== Rattus norvegicus Leo1 RNA polymerase-associated protein LEO1 [Q641X2] ==

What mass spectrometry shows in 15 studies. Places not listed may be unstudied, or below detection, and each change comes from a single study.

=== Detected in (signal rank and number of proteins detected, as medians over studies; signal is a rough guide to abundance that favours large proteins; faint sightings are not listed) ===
* thymus: #1700 of 3800 (1 study)
* INS-1 832/13 cells: #1600 of 3200 (1 study)
* INS-1E cells: #3100 of 10000 (1 study)
* astrocytes: #2100 of 3700 (1 study)
* cardiomyocytes: #2400 of 4000 (1 study)
* heart primordium: #3200 of 7200 (1 study)
* bone marrow mesenchymal stromal cells: #3400 of 7300 (1 study)
* INS-1 cells: #3000 of 5000 (1 study)
* primitive heart tube: #3600 of 7100 (1 study)
* cultured neuronal cells: #3400 of 6300 (1 study)
* NR8383 cells: #3800 of 6000 (1 study)
* frontal cortex: #4200 of 6700 (1 study)
* heart: #4700 of 6700 (1 study)
* neurointermediate lobe of pituitary: #4700 of 7000 (1 study)

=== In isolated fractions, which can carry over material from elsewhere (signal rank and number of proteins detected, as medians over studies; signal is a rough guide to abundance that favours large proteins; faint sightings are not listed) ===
* INS-1E cells, nucleus: #980 of 9300 (1 study)
* INS-1E cells, membranes: #1900 of 9300 (1 study)

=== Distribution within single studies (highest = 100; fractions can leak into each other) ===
* fractions of INS-1E cells: nucleus 100, membranes 26, whole 14, cytoplasm 2

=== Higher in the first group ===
* 3 days of differentiation vs undifferentiated myoblasts [membrane-enriched fraction of rat L6 myoblast cell line differentiated into myotubes]: 1.6x (n=3)
* 7-day myotubes vs undifferentiated myoblasts [membrane-enriched fraction of rat L6 myoblast cell line differentiated into myotubes]: 1.8x (n=3)

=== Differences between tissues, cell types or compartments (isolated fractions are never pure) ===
* cytoplasm vs total lysate [Rattus norvegicus INS-1E cells]: 10x lower (n=3)
* membrane fraction vs total lysate [Rattus norvegicus INS-1E cells]: 1.5x higher (n=3)
* nucleus vs total lysate [Rattus norvegicus INS-1E cells]: 6.6x higher (n=3)

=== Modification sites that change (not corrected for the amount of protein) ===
* S209 and/or S217 phosphorylation (Q641X2): hyperosmotic stress vs untreated [differentiated rat L6 myotubes]: 2.3x lower (n=3)